PC 24:1_18:2

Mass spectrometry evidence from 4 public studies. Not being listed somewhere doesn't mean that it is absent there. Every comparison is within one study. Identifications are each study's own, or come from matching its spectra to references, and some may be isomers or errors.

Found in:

ear skin (Mus musculus)  2 studies
basal ganglia (Mus musculus)  2 studies
cerebellum (Mus musculus)  2 studies
hippocampus (Mus musculus)  2 studies
hypothalamus (Mus musculus)  2 studies
medulla (Mus musculus)  2 studies
midbrain (Mus musculus)  2 studies
pons (Mus musculus)  2 studies
thalamus (Mus musculus)  2 studies
cerebral cortex (Mus musculus)  1 study
olfactory bulb (Mus musculus)  1 study

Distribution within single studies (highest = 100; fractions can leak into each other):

Mus musculus: medulla 100, pons 73, thalamus 57, cerebellum 48, down to hippocampus 11

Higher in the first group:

Spade vs wild type at 10 weeks, in ear skin of mice at 10 weeks of age: 2.4× (n=3)

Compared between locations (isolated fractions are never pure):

cerebellum vs cerebral cortex, in brain regions of 92-week-old wild-type C57BL/6N mice: 2× higher (n=16)